# CCNL1 Cyclin-L1 in Homo sapiens

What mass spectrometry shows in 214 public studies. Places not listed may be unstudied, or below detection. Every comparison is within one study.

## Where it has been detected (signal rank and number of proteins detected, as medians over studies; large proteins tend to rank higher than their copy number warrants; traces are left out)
- NCI-H660 cells	#1900 of 9500 (1 study)
- iPSC-derived retinal pigment epithelium	#1800 of 7600 (1 study)
- MAST109 cells	#2200 of 8700 (1 study)
- KCNR cells	#2300 of 8700 (1 study)
- 2-cell embryo	#2100 of 6100 (1 study)
- germinal vesicle oocytes	#2100 of 6000 (1 study)
- LNCaP cells	#2600 of 7800 (2 studies, 1000 to 4100)
- Mast97 cells	#2700 of 8700 (1 study)
- SEM cells	#2800 of 8100 (1 study)
- blastocyst	#2600 of 5800 (1 study)
- LPS141 cells	#2900 of 6600 (1 study)
- SW1463 cells	#3300 of 8600 (1 study)
- SW480 and SW620 cells	#2200 of 3700 (1 study)
- MIA PaCa-2 cells	#3100 of 7700 (2 studies, 2200 to 4100)
- DAOY cells	#2800 of 5900 (2 studies, 2400 to 3100)
- iPSC-derived midbrain progenitor cells	#3000 of 6700 (1 study)
- umbilical vein endothelial cells	#2900 of 6200 (2 studies, 1300 to 4500)
- D283 Med cells	#3800 of 9600 (1 study)
- RS4;11 cells	#3000 of 5800 (1 study)
- cultured breast cell line	#3300 of 6900 (1 study)
- T-ALL cells	#3400 of 7500 (1 study)
- TIG-3 cells	#3200 of 6700 (1 study)
- KYSE-270 cells	#3600 of 8300 (1 study)
- SW480 cells	#3700 of 8500 (3 studies, 830 to 4300)
- soleus muscle	#3100 of 5800 (1 study)
- N/TERT-1 keratinocytes	#3400 of 6900 (1 study)
- telencephalic organoids	#3100 of 5900 (1 study)
- cultured adipocytes	#3200 of 6000 (1 study)
- SU.86.86 cells	#3700 of 7900 (1 study)
- mesenchymal stem cells	#3500 of 6800 (1 study)
- colorectal cancer organoids	#3500 of 6400 (1 study)
- OV231 cells	#3700 of 7200 (1 study)
- SUM159PT cells	#3700 of 7200 (1 study)
- 22Rv1 cells	#3700 of 7000 (2 studies, 3200 to 4200)
- colon cancer cells	#3500 of 6100 (1 study)
- IMR-90 cells	#3900 of 7500 (1 study)
- A375 cells	#4000 of 8000 (3 studies, 3800 to 4600)
- PC-3 cells	#4300 of 9000 (1 study)
- lymphoma cell lines	#4300 of 9100 (1 study)
- iPSC-derived astrocytes	#3700 of 6900 (2 studies, 3100 to 4400)
- HLE-B3 cells	#3100 of 4600 (1 study)
- PEO1 cells	#3600 of 6300 (1 study)
- HepG2 cells	#4000 of 7800 (8 studies, middle half 3500 to 4900)
- A549 cells (Homo sapiens with Influenza A virus)	#4300 of 8800 (2 studies, 2500 to 6100)
- A549 cells (Homo sapiens with Human adenovirus C serotype 5)	#3400 of 5600 (1 study)
- OVCAR-3 cells	#4000 of 7300 (1 study)
- HCT-15 cells	#3400 of 5400 (1 study)
- induced pluripotent stem cells	#4200 of 8000 (5 studies, 1200 to 5800)
- cerebral organoids	#4100 of 7500 (3 studies, 3000 to 4700)
- NT2-D1 cells	#3300 of 4800 (1 study)
- KM12 cells	#3900 of 6700 (1 study)
- OE33 cells	#3500 of 5500 (1 study)
- SK-N-BE(2) cells (Homo sapiens with Human alphaherpesvirus 3)	#3600 of 5600 (1 study)
- HaCaT cells (Homo sapiens with Human alphaherpesvirus 1)	#3700 of 5800 (1 study)
- COR-L24 cells	#4500 of 8500 (1 study)
- Hep3B2.1-7 cells	#3900 of 6600 (1 study)
- HMy2.C1R cells	#4300 of 7700 (1 study)
- CD4+ T cells	#4300 of 7700 (1 study)
- hESC-derived organoids	#4100 of 7200 (1 study)
- LS174T cells	#3800 of 6000 (1 study)
- ML-2 cells	#3700 of 5800 (1 study)
- DLD-1 cells	#4700 of 9300 (2 studies, 4200 to 5300)
- HaCaT cells	#4100 of 7100 (2 studies, 3800 to 4400)
- OV81.2 cells	#4200 of 7200 (1 study)
- A2780 cells	#4200 of 7300 (1 study)
- KG-1a cells	#3800 of 6000 (1 study)
- iPSC-derived neural cells	#4500 of 8300 (1 study)
- ME-1 cells	#3800 of 5800 (1 study)
- GSC456 glioblastoma stem cells	#4200 of 7000 (1 study)
- AML cells	#3900 of 6000 (1 study)
- LM2 cells	#4300 of 7400 (1 study)
- HEK293 cells	#4400 of 7900 (12 studies, middle half 4000 to 4700)
- A673 cells	#4000 of 6300 (1 study)
- embryonic stem cells	#4500 of 8100 (2 studies, 4200 to 4800)
- SH-SY5Y cells	#4500 of 8100 (6 studies, 2500 to 6100)
- Panc 10.05 cells	#3700 of 5500 (1 study)
- TEX cells	#4100 of 6800 (1 study)
- Kasumi-1 cells	#3900 of 5900 (1 study)
- MEL202 R625G-DEG cells	#4500 of 7900 (1 study)
- MDA-MB-231 cells	#4700 of 8500 (4 studies, 2700 to 5800)
- K029A cells	#4200 of 6600 (1 study)
- MM.1S cells	#4300 of 7100 (2 studies, 4100 to 4600)
- Jurkat cells	#4500 of 7700 (5 studies, 1200 to 5400)
- HCT116 cells	#4200 of 6700 (11 studies, middle half 3900 to 4700)
- SKM-1 cells	#4000 of 6000 (1 study)
- Ramos cells	#4300 of 6800 (1 study)
- NCI-H292 cells	#4000 of 6000 (1 study)
- SIG-M5 cells	#4000 of 5800 (1 study)
- kidney tubular epithelial cells	#5000 of 9200 (1 study)
- Huh7 cells	#5200 of 9800 (3 studies, 3200 to 6500)
- LS1034 cells	#4700 of 7900 (1 study)
- RKO cells	#4200 of 6300 (2 studies, 3400 to 4900)
- ovarian clear cell carcinoma cells	#4100 of 6100 (1 study)
- HAP1 cells	#4600 of 7400 (2 studies, 3400 to 5700)
- iPSC-derived cardiomyocytes	#5600 of 11000 (1 study)
- 1321N1 cells	#5500 of 11000 (1 study)
- peripheral blood leukemia cells	#4000 of 5800 (1 study)
- iPSC-derived neuronal cells	#4600 of 7600 (1 study)
- SK-MEL-28 cells	#5500 of 11000 (1 study)
- T-REx-293 cells	#5000 of 8900 (1 study)
- PSN1 cells	#5000 of 8900 (1 study)
- peripheral blood mononuclear cells	#4100 of 5900 (1 study)
- OCI-AML3 cells	#4200 of 6000 (1 study)
- AsPC-1 cells	#4400 of 6700 (1 study)
- MCF7 cells	#4800 of 8000 (5 studies, 4400 to 5000)
- cancer cell lines	#4400 of 6600 (1 study)
- A549 cells	#5200 of 9300 (3 studies, 5000 to 6200)
- Calu-3 cells (Homo sapiens with Severe acute respiratory syndrome coronavirus 2)	#4700 of 7400 (1 study)
- LS180 cells	#5700 of 11000 (1 study)
- glioblastoma cells	#4600 of 7200 (1 study)
- cultured cancer cells	#5000 of 8300 (1 study)
- HT-1080 cells	#5100 of 8500 (2 studies, 4900 to 5200)
- fibroblasts	#4800 of 7600 (1 study)
- SK-N-BE(2) cells	#4500 of 6600 (2 studies, 3800 to 5100)
- patient-derived tumoroids	#4500 of 6600 (1 study)
- K562 cells	#4700 of 7400 (4 studies, 3100 to 5100)
- BT-474 cells	#5000 of 8000 (2 studies, 3600 to 6300)
- CD34+ hematopoietic stem/progenitor cells	#4600 of 7000 (1 study)
- U-937 cells	#4500 of 6500 (2 studies, 4000 to 5000)
- HEK293T cells	#4800 of 7600 (5 studies, 4500 to 6300)
- SNU-C5 cells (Homo sapiens with Escherichia coli)	#5400 of 9100 (1 study)
- NCI-H929 cells	#5200 of 8500 (1 study)
- MEG-01 cells	#4900 of 7400 (1 study)
- HT-29 cells	#5500 of 9400 (2 studies, 5200 to 5900)
- embryoid bodies	#5600 of 9500 (1 study)
- ARPE-19 cells	#5200 of 8300 (1 study)
- iPSC-derived cardiac cells	#4800 of 6800 (1 study)
- SNU-C5 cells	#5200 of 8000 (1 study)
- MV4-11 cells	#5100 of 7700 (2 studies, 3900 to 6200)
- NALM-6 cells	#5300 of 8100 (1 study)
- ovarian tumor	#5000 of 7300 (1 study)
- VCaP cells	#4900 of 7100 (1 study)
- OPM-2 cells	#5300 of 8100 (1 study)
- U2OS cells	#5300 of 8000 (5 studies, 1500 to 6800)
- trophectoderm-like cells	#5500 of 8600 (1 study)
- pancreatic tumor	#5200 of 7600 (1 study)
- MDA-MB-468 cells	#6200 of 11000 (1 study)
- PANC-1 cells	#5500 of 8500 (2 studies, 5300 to 5700)
- LP-1 cells	#5400 of 8100 (1 study)
- foreskin fibroblasts	#5700 of 9000 (1 study)
- prostate cancer cells	#6000 of 9600 (1 study)
- glioma stem cells	#5600 of 8500 (2 studies, 4400 to 6800)
- mobilized peripheral blood CD34+ cells	#5600 of 8300 (1 study)
- leukemic stem/progenitor cells	#5500 of 7800 (1 study)
- HEK293 Flp-In cells	#5800 of 8400 (1 study)

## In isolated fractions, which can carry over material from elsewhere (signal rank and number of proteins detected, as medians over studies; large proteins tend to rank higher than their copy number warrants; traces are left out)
- IMR-90 cells, soluble fraction	#1200 of 7100 (1 study)
- IMR-90 cells, insoluble fraction	#1300 of 7300 (1 study)
- HEK293F cells, nucleus	#1500 of 5100 (1 study)

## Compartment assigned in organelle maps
- nucleus	NCI-H1568 cells, NCI-H1975 cells, NCI-H2009 cells, NCI-H727 cells, Flp-In 293 cells
- nucleosol	HCC827 cells, MCF7 cells, NCI-H322 cells

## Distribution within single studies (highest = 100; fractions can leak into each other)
- HCC1569 cells 100, HCC1937 cells 59, MCF7 cells 57, HCC1187 cells 53, down to SK-BR-3 cells 44
- RS4;11 cells 100, ML-2 cells 61, ME-1 cells 56, KG-1a cells 52, down to SD-1 cells 22
- KYSE-270 cells 100, SU.86.86 cells 87, COR-L24 cells 65, TT cells 26
- fractions of neural stem cells: nucleus 100, whole 22, cytosol 13

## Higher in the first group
- 3D culture vs 2D adherent culture, control shGFP cells, in human A673 Ewing sarcoma cells: 1.7-fold (n=3)
- invasive carcinoma vs FOXJ1-negative epithelium, in laser-microdissected epithelial cells from human fallopian tube lesions and high-grade serous carcinoma: 1.7-fold (n=6)
- chronic heat stress 39 °C for 1 day vs 37 °C, Hsp90α knockout, in human HEK293T cells: 1.7-fold (n=3)
- HCMV infection (48 h) vs mock, in ZAP knockout cells, in human HFF-1 foreskin fibroblasts: 1.6-fold (n=4)
- Torin2 (24 h) vs DMSO, in human HMC3 microglial cells: 1.7-fold (n=3)
- 50 µM mitragynine (24 h) vs DMSO vehicle, in human HT-29 colorectal adenocarcinoma cells: 1.9-fold (n=5)
- iPSC 201B7 vs parental dermal fibroblasts, in human induced pluripotent stem cells 201B7 vs human dermal fibroblasts HDF1388 in culture: 2.2-fold (n=3)
- day 7 of neuronal differentiation vs undifferentiated iPSCs, in human KOLF2.1J iPSCs differentiated into neurons in culture: 1.8-fold (n=5)
- HSV-1 (MOI 0.1, 5 days) vs mock infection, in human iPSC-derived (KOLF2.1J) neurons differentiated for 21 days: 1.7-fold (n=3)
- HSV-1 (MOI 1, 5 days) vs mock infection, in human iPSC-derived (KOLF2.1J) neurons differentiated for 21 days: 1.7-fold (n=3)
- compound T (48 h) vs DMSO, in human LNCaP cells: 1.7-fold (n=3)
- dexamethasone plus spironolactone 10 µM vs dexamethasone alone, in human MM1.S multiple myeloma cells: 1.8-fold (n=4)
- IFN-γ (48 h) vs no IFN-γ, both with negative control siRNA, in human NCI-H1944 lung adenocarcinoma cells: 1.6-fold (n=3)
- PRLX-93936 (500 nM, 10 h) vs DMSO, in human PANC-1 pancreatic cancer cells: 1.9-fold (n=3)
- JWJ-01-306 (3 days) vs DMSO, in human pancreatic ductal adenocarcinoma cells: 1.5-fold (n=3)
- 10 µM TBBPA vs DMSO (8 days), in in vitro differentiated human SGBS adipocytes: 1.8-fold (n=4)
- retinoic acid then retinoic acid plus TPA in 10% FBS for 6 days vs undifferentiated, in human SH-SY5Y neuroblastoma cells: 3.1-fold (n=3)

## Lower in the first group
- bleomycin (60 ug/mL, 72 h) vs DMSO control, in human A549 lung adenocarcinoma cells: 1.6-fold (n=5)
- cortical organoids (IDMA medium) vs undifferentiated iPSCs, in 10-week cortical organoids differentiated from human induced pluripotent stem cells vs human induced pluripotent stem cells (UCLiOO017-A-1 line): 1.7-fold (n=3)
- LIN28B siRNA vs non-targeting control siRNA, in human Daoy medulloblastoma cells: 2.4-fold (n=3)
- doxycycline-induced EWSR1-FLI1 knockdown vs untreated, in human EW-1 Ewing sarcoma cells with doxycycline-inducible EWSR1-FLI1 shRNA: 2.1-fold (n=3)
- 5 µM FRB44 vs untreated, in patient-derived GNS166 glioma stem cells cultured as adherent neural stem cell cultures: 1.7-fold (n=4)
- 5 µM FRB56 vs untreated, in patient-derived GNS166 glioma stem cells cultured as adherent neural stem cell cultures: 1.7-fold (n=4)
- day 1 vs day 0 of neuronal differentiation, in H9 human embryonic stem cells differentiating into induced neurons by NGN2 induction: 1.5-fold (n=2)
- day 2 vs day 0 of neuronal differentiation, in H9 human embryonic stem cells differentiating into induced neurons by NGN2 induction: 1.5-fold (n=2)
- day 8 vs day 0 of neuronal differentiation, in H9 human embryonic stem cells differentiating into induced neurons by NGN2 induction: 2.7-fold (n=2)
- day 10 vs day 0 of neuronal differentiation, in H9 human embryonic stem cells differentiating into induced neurons by NGN2 induction: 2.3-fold (n=2)
- day 12 vs day 0 of neuronal differentiation, in H9 human embryonic stem cells differentiating into induced neurons by NGN2 induction: 1.4-fold (n=2)
- apical-out suspension culture vs Matrigel culture, both in differentiation medium for 6 days, in human jejunal enteroids derived from adult stem cells: 2.1-fold (n=4)
- cisplatin-resistant vs cisplatin-sensitive, in human MDA-MB-231 triple-negative breast cancer cells: 1.5-fold (n=3)
- palbociclib (7 days) vs DMSO, in serum-containing medium, in human MDA-MB-231 breast cancer cells: 1.9-fold (n=2)
- palbociclib (7 days) vs DMSO, serum-free medium for the last 24 h, in human MDA-MB-231 breast cancer cells: 1.8-fold (n=3)
- radioresistant OE33R vs parental radiosensitive OE33P, in human OE33 oesophageal adenocarcinoma cells: 1.7-fold (n=4)
- day 8 vs day 0 of neuronal induction, 2D culture, in human ReNcell neural stem cells differentiated into neurons: 1.3-fold (n=2)
- day 18 vs day 0 of neuronal induction, 2D culture, in human ReNcell neural stem cells differentiated into neurons: 1.8-fold (n=2)
- FT671 vs DMSO, undifferentiated, in human SH-SY5Y neuroblastoma cells: 3.6-fold (n=3)

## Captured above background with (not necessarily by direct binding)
- SpCas9-Flag pull-down vs negative control pull-down, in anti-FLAG pull-downs from human DU145 cells: quantified only in SpCas9-Flag (n=3)
- BirA*-ARGLU1 pull-down vs BirA* alone, both vehicle-treated, in BioID streptavidin pull-downs of BirA*-ARGLU1 from human Flp-In T-REx 293 cells vs streptavidin pull-downs of BirA* control from human Flp-In T-REx 293 cells: quantified only in ARGLU1 vehicle (n=2)
- full-length RNPS1-TurboID vs NLS-TurboID control, in streptavidin pull-downs of biotinylated proteins from human HEK293 Flp-In T-REx cells expressing FLAG-TurboID constructs: quantified only in RNPS1 full-length (n=4)
- full-length RNPS1-UltraID vs NLS-UltraID control, in streptavidin pull-downs of biotinylated proteins from human HEK293 Flp-In T-REx cells expressing Myc-UltraID constructs: quantified only in RNPS1 full-length (n=4)
- H1.2 pull-down vs empty beads, in Strep-Tactin pull-downs from human HEK293T cell lysate: quantified only in H1.2 (n=3)
- SRSF7-GFP pull-down vs GFP alone, both with DMSO-free untreated cells, in anti-GFP pull-downs from human MDA-MB-231 cells expressing SRSF7-GFP vs anti-GFP pull-downs from human MDA-MB-231 cells expressing GFP: quantified only in SRSF7-GFP DMSO (n=4)
- miniTurbo-mCherry-p62 proximity labelling vs mCherry-p62 without miniTurbo, in streptavidin pull-downs of biotinylated proteins from human RPE1 cells stably expressing mCherry-p62: 3.1-fold (n=4)
- CDK11 pull-down vs rabbit IgG, DMSO-treated cells, in pull-downs from nuclear and chromatin lysates of human THP-1 cells: quantified only in CDK11 DMSO (n=3)
- CDK11 pull-down vs rabbit IgG, OTS964-treated cells, in pull-downs from nuclear and chromatin lysates of human THP-1 cells: quantified only in CDK11 OTS964 (n=3)

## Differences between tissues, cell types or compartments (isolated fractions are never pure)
- membrane/organelle fraction vs cytosol, resting cells, in Homo sapiens CD4+ T cells: 4.3-fold higher (n=3)
- foreskin fibroblasts vs H9 embryonic stem cells, in Homo sapiens: 1.5-fold lower (n=3)
- nuclear fraction vs cytoplasmic fraction, in Homo sapiens HEK293F cells: quantified only in nucleus input (n=4)
- nucleus vs whole cell input, in human neural stem cells: 4.6-fold higher (n=4)
- nucleus vs cytosol, in human neural stem cells: 7.7-fold higher (n=4)

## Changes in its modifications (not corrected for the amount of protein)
- K314 acetylation (Q9UK58): HDAC3 knockout with catalytically inactive HDAC3 vs wild type, in human HAP1 cells: 2.4-fold lower (n=3)
- S166 phosphorylation (Q9UK58): 10% serum (10 min) vs untreated, in human DLD-1 cells: 3.3-fold higher (n=4)
- S335 phosphorylation (Q9UK58): HBSS starvation (1 h) vs fed DMEM, in human A549 cells: 2.3-fold lower (n=6)
- S335 phosphorylation (Q9UK58): SARS-CoV-2 infection (24 h) vs mock, in human A549-ACE2 cells: 3.2-fold lower (n=3)
- S335 phosphorylation (Q9UK58): USP7 inhibitor (2 h) vs untreated, in human retinal pigment epithelial cells: 1.5-fold lower (n=3)
- S335 phosphorylation (Q9UK58): USP7 inhibitor (4 h) vs untreated, in human retinal pigment epithelial cells: 2.7-fold lower (n=2)
- S335 phosphorylation (Q9UK58): okadaic acid vs untreated, in human retinal pigment epithelial cells: 2.8-fold lower (n=3)
- S338 phosphorylation (Q9UK58): Salmonella infection (30 min) vs uninfected, in human HCT116 cells: 1.8-fold lower (n=3)
- S338 phosphorylation (Q9UK58): 10% serum (10 min) vs untreated, in human ML-1 cells: 2-fold lower (n=4)
- S341 phosphorylation (Q9UK58): Salmonella infection (2 h) vs uninfected, in human HCT116 cells: 1.9-fold lower (n=3)
- S342 phosphorylation (Q9UK58): Salmonella infection (30 min) vs uninfected, in human HCT116 cells: 1.9-fold lower (n=3)
- S342 phosphorylation (Q9UK58): 10% serum (10 min) vs untreated, in human ML-1 cells: 180-fold lower (n=4)
- S352 phosphorylation (Q9UK58): M2a (M-CSF, then IL-4 and IL-13) vs M1 (GM-CSF, then LPS and IFN-γ), in primary human monocyte-derived macrophages differentiated in vitro from blood CD14+ monocytes: 2.7-fold lower (n=4)
- S352 phosphorylation (Q9UK58): cisplatin for 24 h vs untreated, V5-CT45 cells, in human OVCAR5 ovarian cancer cells: 2-fold lower (n=4)
- S352 phosphorylation (Q9UK58): okadaic acid vs untreated, in human retinal pigment epithelial cells: 1.5-fold lower (n=3)
- S352 phosphorylation (Q9UK58): differentiated adipocytes (solvent) vs preadipocytes, in differentiated human SGBS adipocytes at day 12 vs human SGBS preadipocytes: 1.9-fold lower (n=4)
- S372 phosphorylation (Q9UK58): vvDD-IL2 vaccinia virus infection vs mock, in human PANC-1 pancreatic carcinoma cells: 1.3-fold higher (n=4)
- S374 phosphorylation (Q9UK58): vvDD-IL2 vaccinia virus infection vs mock, in human PANC-1 pancreatic carcinoma cells: 1.3-fold higher (n=4)
- S436 phosphorylation (Q9UK58): brigatinib (2.5 µM, 24 h) vs untreated, in human OVCAR-8 ovarian cancer cells: 2.3-fold higher (n=3)
- S436 phosphorylation (Q9UK58): 8 days vs 0 min of differentiation, in human pluripotent stem cells differentiating into cerebral organoids: 1.4-fold lower (n=4)
- S445 phosphorylation (Q9UK58): vvDD-IL2 vaccinia virus infection vs mock, in human PANC-1 pancreatic carcinoma cells: 1.4-fold higher (n=4)
- S445 phosphorylation (Q9UK58): 1 day vs 0 min of differentiation, in human pluripotent stem cells differentiating into cerebral organoids: 2.3-fold higher (n=4)
- S478 phosphorylation (Q9UK58): vvDD-IL2 vaccinia virus infection vs mock, in human PANC-1 pancreatic carcinoma cells: 1.7-fold higher (n=4)
- S478 phosphorylation (Q9UK58): 8 days vs 0 min of differentiation, in human pluripotent stem cells differentiating into cerebral organoids: 2-fold higher (n=4)
- S482 phosphorylation (Q9UK58): 8 days vs 0 min of differentiation, in human pluripotent stem cells differentiating into cerebral organoids: 1.6-fold higher (n=4)
- S65 phosphorylation (Q9UK58): 10% serum (10 min) vs untreated, in human cardiac myocytes (HCM) in culture: 12-fold lower (n=4)
- S65 phosphorylation (Q9UK58): DYRK1B-SFB overexpression (doxycycline, 36 h) vs DYRK1B control line, in human RPE1 epithelial cells: 4.9-fold higher (n=2)
- T325 phosphorylation (Q9UK58): HBSS starvation (1 h) vs fed DMEM, in human A549 cells: 1.8-fold lower (n=6)
- T325 phosphorylation (Q9UK58): SARS-CoV-2 infection (24 h) vs mock, in human A549-ACE2 cells: 2.7-fold higher (n=3)
- T325 phosphorylation (Q9UK58): USP7 inhibitor (2 h) vs untreated, in human retinal pigment epithelial cells: 2.1-fold lower (n=3)
- T325 phosphorylation (Q9UK58): USP7 inhibitor (4 h) vs untreated, in human retinal pigment epithelial cells: 2.5-fold lower (n=2)